# NMRAL1, NmrA like redox sensor 1, Chlorocebus sabaeus [A0A0D9R9W0]

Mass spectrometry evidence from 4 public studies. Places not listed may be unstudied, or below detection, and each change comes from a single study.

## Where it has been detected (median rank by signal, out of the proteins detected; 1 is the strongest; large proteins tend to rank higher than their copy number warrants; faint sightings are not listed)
Vero E6 cells (Chlorocebus sabaeus with Severe acute respiratory syndrome coronavirus 2)  rank 1500 of 4400 (3 studies, 1400 to 2100)
Vero E6 cells  rank 2300 of 5100 (2 studies, 2200 to 2300)
COS-7 cells  rank 5300 of 7900 (1 study)